**Protein content of extruded human erythrocyte membrane vesicles from fresh blood [1-203 of 407]**

Erythrocyte ghosts from freshly processed donor blood were sonicated and pushed through 800 nm and then 200 nm filter membranes, producing small vesicles from the red cell membrane. Such vesicles keep red cell surface proteins like CD47 that help them evade immune clearance, which makes them candidate drug nanocarriers.

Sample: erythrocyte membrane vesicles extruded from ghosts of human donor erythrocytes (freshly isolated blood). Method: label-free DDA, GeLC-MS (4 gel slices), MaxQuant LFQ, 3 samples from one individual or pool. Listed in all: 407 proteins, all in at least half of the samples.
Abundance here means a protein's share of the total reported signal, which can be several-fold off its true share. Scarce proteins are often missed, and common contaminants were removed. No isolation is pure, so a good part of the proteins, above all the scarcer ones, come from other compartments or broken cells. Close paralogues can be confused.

HBB (Hemoglobin subunit beta) [P68871]: 31%; HBA1 (Hemoglobin subunit alpha) [P69905]: 18%; PRDX2 (Peroxiredoxin-2) [P32119]: 8.4%, annotated in: cytoplasm; SLC4A1 (Band 3 anion transport protein) [P02730]: 5.9%, annotated in: cell membrane and basolateral cell membrane; GAPDH (Glyceraldehyde-3-phosphate dehydrogenase) [P04406]: 2.8%, annotated in: cytoplasm and cytosol; SPTA1 (Spectrin alpha chain, erythrocytic 1) [P02549]: 2.4%, annotated in: cytoplasm and cytoskeleton; SLC2A1 (Solute carrier family 2, facilitated glucose transporter member 1) [P11166]: 2.1%, annotated in: cell membrane and melanosome; ANK1 (Ankyrin-1) [P16157]: 1.8%, annotated in: cytoplasm and cytoskeleton.
SPTB (Spectrin beta chain, erythrocytic) [P11277]: 1.6%, annotated in: cytoplasm and cytoskeleton; HBD (Hemoglobin subunit delta) [P02042]: 1.2%; STOM (Stomatin) [P27105]: 1.1%, annotated in: cell membrane and cytoplasm; GYPA (Glycophorin-A) [P02724]: 0.96%, annotated in: cell membrane; EPB41 (Protein 4.1) [P11171]: 0.93%, annotated in: cytoplasm and cytoskeleton; EPB42 (Protein 4.2) [P16452]: 0.79%, annotated in: cell membrane and cytoplasm; CAT (Catalase) [P04040]: 0.74%, annotated in: peroxisome; ALDOA (Fructose-bisphosphate aldolase A) [P04075]: 0.61%, annotated in: cytoplasm and myofibril.
ACTB (Actin, cytoplasmic 1) [P60709]: 0.58%, annotated in: cytoplasm and cytoskeleton; GYPC (Glycophorin-C) [P04921]: 0.55%, annotated in: cell membrane; RHAG (Ammonium transporter Rh type A) [Q02094]: 0.48%, annotated in: membrane; RHCE/RHD (Blood group Rh(CE) polypeptide) [P18577]: 0.44%, annotated in: membrane; TPM3 (Tropomyosin alpha-3 chain) [P06753]: 0.42%, annotated in: cytoplasm and cytoskeleton; ALAD (Delta-aminolevulinic acid dehydratase) [P13716]: 0.39%, annotated in: cytoplasm and cytosol; ALDOC (Fructose-bisphosphate aldolase C) [P09972]: 0.29%; CA1 (Carbonic anhydrase 1) [P00915]: 0.29%, annotated in: cytoplasm.
PRDX1 (Peroxiredoxin-1) [Q06830]: 0.29%, annotated in: cytoplasm and melanosome; MPP1 (55 kDa erythrocyte membrane protein) [Q00013]: 0.26%, annotated in: cell membrane and cell projection; CD47 (Leukocyte surface antigen CD47) [Q08722]: 0.26%, annotated in: cell membrane; UBA52/RPS27A/UBB/… (Ubiquitin-ribosomal protein eL40 fusion protein) [P62987]: 0.24%, annotated in: cytoplasm and nucleus; TMOD1 (Tropomodulin-1) [P28289]: 0.21%, annotated in: cytoplasm and cytoskeleton; CD59 (CD59 glycoprotein) [P13987]: 0.2%, annotated in: cell membrane and secreted; VCP (Transitional endoplasmic reticulum ATPase) [P55072]: 0.17%, annotated in: cytoplasm and cytosol; PSMA4 (Proteasome subunit alpha type-4) [P25789]: 0.17%, annotated in: cytoplasm and nucleus.
SLC4A2 (Anion exchange protein 2) [P04920]: 0.17%, annotated in: apical cell membrane and basolateral cell membrane; PSMA5 (Proteasome subunit alpha type-5) [P28066]: 0.16%, annotated in: cytoplasm and nucleus; GLIPR2 (Golgi-associated plant pathogenesis-related protein 1) [Q9H4G4]: 0.14%, annotated in: Golgi; PSMA1 (Proteasome subunit alpha type-1) [P25786]: 0.14%, annotated in: cytoplasm and nucleus; APEH (Acylamino-acid-releasing enzyme) [P13798]: 0.13%, annotated in: cytoplasm; SLC14A1 (Urea transporter 1) [Q13336]: 0.13%, annotated in: cell membrane and basolateral cell membrane; ADD1 (Alpha-adducin) [P35611]: 0.12%, annotated in: cytoplasm and cytoskeleton; PRTN3 (Myeloblastin) [P24158]: 0.12%, annotated in: cytoplasmic granule and secreted.
HBG2 (Hemoglobin subunit gamma-2) [P69892]: 0.12%; RAC1/RAC3 (Ras-related C3 botulinum toxin substrate 1) [P63000]: 0.11%, annotated in: cell membrane and melanosome; CTSG (Cathepsin G) [P08311]: 0.11%, annotated in: cell membrane and cytoplasmic granule; PSMB1 (Proteasome subunit beta type-1) [P20618]: 0.11%, annotated in: cytoplasm and nucleus; ADD2 (Beta-adducin) [P35612]: 0.11%, annotated in: cytoplasm and cytoskeleton; FLOT2 (Flotillin-2) [Q14254]: 0.11%, annotated in: cell membrane and membrane; HSPA8 (Heat shock cognate 71 kDa protein) [P11142]: 0.11%, annotated in: cytoplasm and melanosome; ST13/ST13P5/ST13P4 (Hsc70-interacting protein) [P50502]: 0.1%, annotated in: cytoplasm.
PSMA7 (Proteasome subunit alpha type-7) [O14818]: 0.097%, annotated in: cytoplasm and nucleus; PSMB5 (Proteasome subunit beta type-5) [P28074]: 0.094%, annotated in: cytoplasm and nucleus; DMTN (Dematin) [Q08495]: 0.094%, annotated in: cytoplasm and cytosol; AZU1 (Azurocidin) [P20160]: 0.094%, annotated in: cytoplasmic granule membrane; PSMA6 (Proteasome subunit alpha type-6) [P60900]: 0.091%, annotated in: cytoplasm and nucleus; PSMA3 (Proteasome subunit alpha type-3) [P25788]: 0.088%, annotated in: cytoplasm and nucleus; ABCB6 (ATP-binding cassette sub-family B member 6) [Q9NP58]: 0.087%, annotated in: cell membrane and mitochondrion; LDHB (L-lactate dehydrogenase B chain) [P07195]: 0.085%, annotated in: cytoplasm and mitochondrion.
PIP4K2A (Phosphatidylinositol 5-phosphate 4-kinase type-2 alpha) [P48426]: 0.084%, annotated in: cell membrane and nucleus; PSMB6 (Proteasome subunit beta type-6) [P28072]: 0.082%, annotated in: cytoplasm and nucleus; LCN2 (Neutrophil gelatinase-associated lipocalin) [P80188]: 0.079%, annotated in: secreted and cytoplasmic granule lumen; ALDH1A1 (Aldehyde dehydrogenase 1A1) [P00352]: 0.079%, annotated in: cytoplasm and cytosol; AQP1 (Aquaporin-1) [P29972]: 0.077%, annotated in: cell membrane; AK1 (Adenylate kinase isoenzyme 1) [P00568]: 0.076%, found in 2 of 3, annotated in: cytoplasm; FLOT1 (Flotillin-1) [O75955]: 0.076%, annotated in: cell membrane and endosome; EPX (Eosinophil peroxidase) [P11678]: 0.076%, annotated in: cytoplasmic granule.
PSMB4 (Proteasome subunit beta type-4) [P28070]: 0.073%, annotated in: cytoplasm and nucleus; ARG1 (Arginase-1) [P05089]: 0.072%, annotated in: cytoplasm and cytoplasmic granule; YWHAE (14-3-3 protein epsilon) [P62258]: 0.072%, annotated in: nucleus and cytoplasm; CD44 (CD44 antigen) [P16070]: 0.071%, annotated in: cell membrane and cell projection; PSMB3 (Proteasome subunit beta type-3) [P49720]: 0.068%, annotated in: cytoplasm and nucleus; ELANE (Neutrophil elastase) [P08246]: 0.065%, annotated in: cytoplasmic vesicle and phagosome; HSP90AA1 (Heat shock protein HSP 90-alpha) [P07900]: 0.059%, annotated in: nucleus and cytoplasm; AGO2 (Protein argonaute-2) [Q9UKV8]: 0.058%, annotated in: cytoplasm and p-body.
TRIM41 (E3 ubiquitin-protein ligase TRIM41) [Q8WV44]: 0.057%, found in 2 of 3, annotated in: cytoplasm and nucleus; LGALS3 (Galectin-3) [P17931]: 0.057%, annotated in: cytoplasm and nucleus; YWHAZ (14-3-3 protein zeta/delta) [P63104]: 0.056%, annotated in: cytoplasm and melanosome; DST (Dystonin) [Q03001]: 0.055%, annotated in: cytoplasm and cytoskeleton; PSMA2 (Proteasome subunit alpha type-2) [P25787]: 0.055%, annotated in: cytoplasm and nucleus; CA2 (Carbonic anhydrase 2) [P00918]: 0.055%, annotated in: cytoplasm and cell membrane; ACTA1/ACTC1/ACTG2/… (Actin, alpha skeletal muscle) [P68133]: 0.055%, annotated in: cytoplasm and cytoskeleton; BSG (Basigin) [P35613]: 0.055%, annotated in: melanosome and cell membrane.
SH3BGRL (Adapter SH3BGRL) [O75368]: 0.054%, annotated in: cytoplasm and cytosol; BLVRB (Flavin reductase (NADPH)) [P30043]: 0.054%, annotated in: cytoplasm; ACLY (ATP-citrate synthase) [P53396]: 0.051%, annotated in: cytoplasm and cytosol; PRG3 (Proteoglycan 3) [Q9Y2Y8]: 0.051%, annotated in: cytoplasmic granule; PSME2 (Proteasome activator complex subunit 2) [Q9UL46]: 0.048%; H2BC21/H2BC3/H2BC17/… (Histone H2B type 2-E) [Q16778]: 0.047%, annotated in: nucleus and chromosome; BCAM (Basal cell adhesion molecule) [P50895]: 0.047%, annotated in: cell membrane; ABCC1 (Multidrug resistance-associated protein 1) [P33527]: 0.044%, found in 2 of 3, annotated in: cell membrane and basolateral cell membrane.
PPIB (Peptidyl-prolyl cis-trans isomerase B) [P23284]: 0.043%, annotated in: virion and endoplasmic reticulum; CD55 (Complement decay-accelerating factor) [P08174]: 0.042%, annotated in: cell membrane and secreted; GNAS (Guanine nucleotide-binding protein G(s) subunit alpha isoforms XLas) [Q5JWF2]: 0.039%, annotated in: cell membrane and apical cell membrane; GMFB (Glia maturation factor beta) [P60983]: 0.038%; PDIA3 (Protein disulfide-isomerase A3) [P30101]: 0.038%, annotated in: endoplasmic reticulum and melanosome; RNASE2 (Non-secretory ribonuclease) [P10153]: 0.037%, annotated in: lysosome and cytoplasmic granule; KEL (Kell blood group glycoprotein) [P23276]: 0.036%, annotated in: cell membrane; S100A8 (Protein S100-A8) [P05109]: 0.036%, annotated in: secreted and cytoplasm.
PSME1 (Proteasome activator complex subunit 1) [Q06323]: 0.035%; MSN (Moesin) [P26038]: 0.035%, annotated in: cell membrane and cytoplasm; RNASE3 (Eosinophil cationic protein) [P12724]: 0.034%, annotated in: secreted; AHCY (Adenosylhomocysteinase) [P23526]: 0.032%, annotated in: cytoplasm and melanosome; CLTC (Clathrin heavy chain 1) [Q00610]: 0.032%, annotated in: cytoplasmic vesicle membrane and membrane; HSPA5 (Endoplasmic reticulum chaperone BiP) [P11021]: 0.032%, annotated in: endoplasmic reticulum and melanosome; CYB5R3 (NADH-cytochrome b5 reductase 3) [P00387]: 0.032%, annotated in: endoplasmic reticulum and mitochondrion; IGHG2 (Immunoglobulin heavy constant gamma 2) [P01859]: 0.031%, annotated in: secreted and cell membrane.
RAP2B (Ras-related protein Rap-2b) [P61225]: 0.029%, annotated in: recycling endosome membrane; P4HB (Protein disulfide-isomerase) [P07237]: 0.028%, annotated in: endoplasmic reticulum and melanosome; NME1 (Nucleoside diphosphate kinase A) [P15531]: 0.027%, annotated in: cytoplasm and nucleus; CCT8 (T-complex protein 1 subunit theta) [P50990]: 0.027%, annotated in: cytoplasm and cytoskeleton; TPM1 (Tropomyosin alpha-1 chain) [P09493]: 0.026%, annotated in: cytoplasm and cytoskeleton; PNP (Purine nucleoside phosphorylase) [P00491]: 0.026%, annotated in: cytoplasm; TALDO1 (Transaldolase) [P37837]: 0.026%, annotated in: nucleus and cytoplasm; CCT6A (T-complex protein 1 subunit zeta) [P40227]: 0.025%, annotated in: cytoplasm.
RTN3 (Reticulon-3) [O95197]: 0.025%, annotated in: endoplasmic reticulum and Golgi; CCT7 (T-complex protein 1 subunit eta) [Q99832]: 0.023%, annotated in: cytoplasm; RALA/RALB (Ras-related protein Ral-A) [P11233]: 0.023%, annotated in: cell membrane and cleavage furrow; IGKV2-30/IGKV2D-30 (Immunoglobulin kappa variable 2-30) [P06310]: 0.023%, annotated in: secreted and cell membrane; ADSL (Adenylosuccinate lyase) [P30566]: 0.023%; ENDOD1 (Endonuclease domain-containing 1 protein) [O94919]: 0.022%, annotated in: secreted; RAP1A (Ras-related protein Rap-1A) [P62834]: 0.022%, annotated in: cell membrane and cytoplasm; DERA (Deoxyribose-phosphate aldolase) [Q9Y315]: 0.021%, annotated in: cytoplasm and cytoplasmic granule.
PSMD2 (26S proteasome non-ATPase regulatory subunit 2) [Q13200]: 0.021%; EVC2 (Limbin) [Q86UK5]: 0.021%, annotated in: cell membrane and cytoplasm; S100A9 (Protein S100-A9) [P06702]: 0.021%, annotated in: secreted and cytoplasm; HSPA4 (Heat shock 70 kDa protein 4) [P34932]: 0.02%, annotated in: cytoplasm; UBA1 (Ubiquitin-like modifier-activating enzyme 1) [P22314]: 0.02%, annotated in: cytoplasm and mitochondrion; HSP90AB1 (Heat shock protein HSP 90-beta) [P08238]: 0.02%, annotated in: cytoplasm and melanosome; CCT4 (T-complex protein 1 subunit delta) [P50991]: 0.02%, annotated in: cytoplasm and melanosome; ERMAP (Erythroid membrane-associated protein) [Q96PL5]: 0.019%, annotated in: cell membrane and cytoplasm.
CNP (2',3'-cyclic-nucleotide 3'-phosphodiesterase) [P09543]: 0.019%, annotated in: membrane and melanosome; RAD23A (UV excision repair protein RAD23 homolog A) [P54725]: 0.019%, annotated in: nucleus; HBG1 (Hemoglobin subunit gamma-1) [P69891]: 0.018%; PLSCR4 (Phospholipid scramblase 4) [Q9NRQ2]: 0.018%, annotated in: cell membrane and nucleus; FERMT3 (Fermitin family homolog 3) [Q86UX7]: 0.018%, annotated in: cell projection and podosome; PSMD8 (26S proteasome non-ATPase regulatory subunit 8) [P48556]: 0.018%; IGKV3-20/IGKV3D-20 (Immunoglobulin kappa variable 3-20) [P01619]: 0.018%, annotated in: secreted and cell membrane; PSMD11 (26S proteasome non-ATPase regulatory subunit 11) [O00231]: 0.018%, annotated in: nucleus and cytoplasm.
BLMH (Bleomycin hydrolase) [Q13867]: 0.017%, annotated in: cytoplasm and cytoplasmic granule; ALDH16A1 (Aldehyde dehydrogenase family 16 member A1) [Q8IZ83]: 0.017%; COPS8 (COP9 signalosome complex subunit 8) [Q99627]: 0.017%, annotated in: cytoplasm and nucleus; ERP29 (Endoplasmic reticulum resident protein 29) [P30040]: 0.017%, annotated in: endoplasmic reticulum and melanosome; PSMC5 (26S proteasome regulatory subunit 8) [P62195]: 0.017%, annotated in: cytoplasm and nucleus; CCT2 (T-complex protein 1 subunit beta) [P78371]: 0.017%, annotated in: cytoplasm; MYH9 (Myosin-9) [P35579]: 0.017%, annotated in: cytoplasm and cytoskeleton; PSMB2 (Proteasome subunit beta type-2) [P49721]: 0.017%, annotated in: cytoplasm and nucleus.
RAB39A/RAB6B/RAB6A (Ras-related protein Rab-39A) [Q14964]: 0.017%, annotated in: cell membrane and cytoplasmic vesicle; BPGM (Bisphosphoglycerate mutase) [P07738]: 0.017%; SLC29A1 (Equilibrative nucleoside transporter 1) [Q99808]: 0.016%, annotated in: basolateral cell membrane and apical cell membrane; BPI (Bactericidal permeability-increasing protein) [P17213]: 0.016%, annotated in: secreted and cytoplasmic granule membrane; BID (BH3-interacting domain death agonist) [P55957]: 0.016%, found in 2 of 3, annotated in: cytoplasm and mitochondrion; TMBIM1 (Protein lifeguard 3) [Q969X1]: 0.016%, annotated in: membrane and lysosome; IGKV3-15/IGKV3D-15/IGKV3D-7 (Immunoglobulin kappa variable 3-15) [P01624]: 0.016%, annotated in: secreted and cell membrane; SH3BGRL2 (SH3 domain-binding glutamic acid-rich-like protein 2) [Q9UJC5]: 0.016%, annotated in: nucleus.
SORD (Sorbitol dehydrogenase) [Q00796]: 0.016%, annotated in: mitochondrion and cell projection; MMP9 (Matrix metalloproteinase-9) [P14780]: 0.015%, annotated in: secreted and extracellular space; CALR (Calreticulin) [P27797]: 0.015%, annotated in: endoplasmic reticulum and cytoplasm; COPS4 (COP9 signalosome complex subunit 4) [Q9BT78]: 0.015%, annotated in: cytoplasm and nucleus; PGRMC2 (Membrane-associated progesterone receptor component 2) [O15173]: 0.015%, annotated in: membrane and nucleus; C4B/C4A (Complement C4-B) [P0C0L5]: 0.015%, annotated in: secreted and synapse; TPM2 (Tropomyosin beta chain) [P07951]: 0.014%, found in 2 of 3, annotated in: cytoplasm and cytoskeleton; PGLYRP1 (Peptidoglycan recognition protein 1) [O75594]: 0.014%, annotated in: secreted and cytoplasmic granule.
CD58 (Lymphocyte function-associated antigen 3) [P19256]: 0.014%, annotated in: cell membrane; PRG2 (Bone marrow proteoglycan) [P13727]: 0.014%, annotated in: secreted and cytoplasmic vesicle; MNDA (Myeloid cell nuclear differentiation antigen) [P41218]: 0.014%, annotated in: nucleus and cytoplasm; IGKV3-11/IGKV3D-11 (Immunoglobulin kappa variable 3-11) [P04433]: 0.014%, annotated in: secreted and cell membrane; PITHD1 (PITH domain-containing protein 1) [Q9GZP4]: 0.013%, annotated in: cytoplasm; HSP90B1 (Endoplasmin) [P14625]: 0.013%, annotated in: endoplasmic reticulum and sarcoplasmic reticulum lumen; TMT1A (Thiol S-methyltransferase TMT1A) [Q9H8H3]: 0.013%, annotated in: lipid droplet and endoplasmic reticulum; SEC22B (Vesicle-trafficking protein SEC22b) [O75396]: 0.013%, annotated in: endoplasmic reticulum and Golgi.
ACHE (Acetylcholinesterase) [P22303]: 0.012%, annotated in: synapse and secreted; PSMD14 (26S proteasome non-ATPase regulatory subunit 14) [O00487]: 0.012%; PPIA (Peptidyl-prolyl cis-trans isomerase A) [P62937]: 0.012%, annotated in: cytoplasm and secreted; RP2 (Protein XRP2) [O75695]: 0.012%, annotated in: cell membrane and cell projection; GNB1 (Guanine nucleotide-binding protein G(I)/G(S)/G(T) subunit beta-1) [P62873]: 0.012%; PSMD3 (26S proteasome non-ATPase regulatory subunit 3) [O43242]: 0.012%; CAPZA1 (F-actin-capping protein subunit alpha-1) [P52907]: 0.012%, annotated in: cytoplasm and cytoskeleton; ERP44 (Endoplasmic reticulum resident protein 44) [Q9BS26]: 0.012%, annotated in: endoplasmic reticulum.
USP15 (Ubiquitin carboxyl-terminal hydrolase 15) [Q9Y4E8]: 0.012%, annotated in: cytoplasm and nucleus; VIM (Vimentin) [P08670]: 0.012%, annotated in: cytoplasm and cytoskeleton; PSMD13 (26S proteasome non-ATPase regulatory subunit 13) [Q9UNM6]: 0.011%; PPP2CA/PPP2CB (Serine/threonine-protein phosphatase 2A catalytic subunit alpha isoform) [P67775]: 0.011%, annotated in: cytoplasm and nucleus; MTHFD1 (C-1-tetrahydrofolate synthase, cytoplasmic) [P11586]: 0.011%, annotated in: cytoplasm; PRDX6 (Peroxiredoxin-6) [P30041]: 0.011%, annotated in: cytoplasm and lysosome; ICAM4 (Intercellular adhesion molecule 4) [Q14773]: 0.011%, annotated in: cell membrane and secreted; RAB5B (Ras-related protein Rab-5B) [P61020]: 0.011%, found in 2 of 3, annotated in: cell membrane and early endosome membrane.
GNB2 (Guanine nucleotide-binding protein G(I)/G(S)/G(T) subunit beta-2) [P62879]: 0.011%, annotated in: cytoplasm and perinuclear region; PAICS (Bifunctional phosphoribosylaminoimidazole carboxylase/phosphoribosylaminoimidazole succinocarboxamide synthetase) [P22234]: 0.011%; CISD2 (CDGSH iron-sulfur domain-containing protein 2) [Q8N5K1]: 0.011%, annotated in: endoplasmic reticulum and mitochondrion; RPGRIP1L (Protein fantom) [Q68CZ1]: 0.011%, annotated in: cytoplasm and cytoskeleton; VAPA (Vesicle-associated membrane protein-associated protein A) [Q9P0L0]: 0.011%, annotated in: endoplasmic reticulum and cell membrane; PSMD4 (26S proteasome non-ATPase regulatory subunit 4) [P55036]: 0.01%; PURA (Transcriptional activator protein Pur-alpha) [Q00577]: 0.01%, annotated in: nucleus; DPP3 (Dipeptidyl peptidase 3) [Q9NY33]: 0.01%, annotated in: cytoplasm and cytosol.
PSMC6 (26S proteasome regulatory subunit 10B) [P62333]: 0.01%, annotated in: cytoplasm and nucleus; USP5 (Ubiquitin carboxyl-terminal hydrolase 5) [P45974]: 0.01%, annotated in: cytoplasm and stress granule; NIF3L1 (NIF3-like protein 1) [Q9GZT8]: 0.01%, annotated in: cytoplasm and nucleus; FKBP3 (Peptidyl-prolyl cis-trans isomerase FKBP3) [Q00688]: 0.01%, annotated in: nucleus; CALM3/CALM2/CALM1 (Calmodulin-3) [P0DP25]: 0.0099%, annotated in: cytoplasm and cytoskeleton; TPP2 (Tripeptidyl-peptidase 2) [P29144]: 0.0097%, annotated in: cytoplasm and nucleus; CAMP (Cathelicidin antimicrobial peptide) [P49913]: 0.0097%, annotated in: secreted and vesicle; CDC42 (Cell division control protein 42 homolog) [P60953]: 0.0094%, annotated in: cell membrane and cytoplasm.
ATP2B4 (Plasma membrane calcium-transporting ATPase 4) [P23634]: 0.0094%, annotated in: cell membrane and cell projection; GFUS (GDP-L-fucose synthase) [Q13630]: 0.0094%; CSNK1A1 (Casein kinase I isoform alpha) [P48729]: 0.0089%, annotated in: cytoplasm and cytoskeleton.

The main red cell membrane proteins band 3, spectrins, ankyrin-1, GLUT1, stomatin, glycophorins and Rh proteins are prominent, along with the 'don't eat me' signal CD47 and the complement regulator CD59. Histones, myeloperoxidase, defensins and lactotransferrin indicate material from neutrophils in the starting blood, and residual hemoglobin remains abundant.